**LOC100793494, CCT-theta in Glycine max**

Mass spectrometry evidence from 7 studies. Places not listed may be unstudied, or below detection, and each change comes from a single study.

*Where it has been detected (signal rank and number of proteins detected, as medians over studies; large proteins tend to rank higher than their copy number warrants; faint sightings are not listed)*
root | no. 170 of 5500 (1 study)
alternative protein food | no. 420 of 4300 (1 study)
seed | no. 600 of 3500 (1 study)
leaf | no. 750 of 1900 (3 studies, 590 to 1200)
radicle | no. 1200 of 3100 (1 study)